Title: SM 41:1

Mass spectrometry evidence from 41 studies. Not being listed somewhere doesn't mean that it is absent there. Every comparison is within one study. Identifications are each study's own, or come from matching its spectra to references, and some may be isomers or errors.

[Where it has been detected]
* blood plasma (Homo sapiens): 10 studies
* blood serum (Homo sapiens): 4 studies
* sciatic nerve (Mus musculus): 3 studies
* Huh-7 Lok cells (Homo sapiens): 2 studies
* Hep3B cells (Homo sapiens): 2 studies
* kidney (Mus musculus): 2 studies
* blood plasma (Mus musculus): 2 studies
* retina (Mus musculus): 2 studies
* right ventricle (Ovis aries): 2 studies
* blood plasma (Canis lupus familiaris): 1 study
* Huh7 cells (Homo sapiens): 1 study
* subcutaneous adipose tissue (Homo sapiens): 1 study
* GSC 8-11 cells (Homo sapiens): 1 study
* pancreatic cyst fluid (Homo sapiens): 1 study
* skeletal muscle (Homo sapiens): 1 study
* muscle (Homo sapiens): 1 study
* prostate (Homo sapiens): 1 study
* umbilical cord blood plasma (Homo sapiens): 1 study
* cord blood plasma (Homo sapiens): 1 study
* adipose stem cells (Homo sapiens): 1 study
* liver (Mus musculus): 1 study
* dorsal root ganglion (Mus musculus): 1 study
* macrophages (Mus musculus): 1 study
* skeletal muscle (Mus musculus): 1 study
* lung airways (Mus musculus): 1 study
* blood plasma (Rattus norvegicus): 1 study
* supraspinatus muscle (Rattus norvegicus): 1 study
* distal colon (Rattus norvegicus): 1 study
* colon (Rattus norvegicus): 1 study
* intestinal neoplasm (Rattus norvegicus): 1 study

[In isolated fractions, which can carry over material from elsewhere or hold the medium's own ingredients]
* kidney cortex, mitochondria (Rattus norvegicus): 1 study

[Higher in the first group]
* blood plasma of male C57BL/6 mice; high-fat diet vs control diet, at 16 weeks: 1.9-fold (n=10)
* blood plasma of male C57BL/6 mice; high-fat diet vs control diet, at 24 weeks: 1.8-fold (n=8)
* left ventricle heart tissue of mice; infarct region 3 h after ischemia/reperfusion vs sham control: 1.5-fold (n=6)

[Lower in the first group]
* retina of mice; db/db diabetic vs db/m control: 1.6-fold (n=10)

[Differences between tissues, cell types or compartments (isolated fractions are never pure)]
* Homo sapiens; cord blood vs first trimester maternal plasma: 2.1-fold lower (n=44)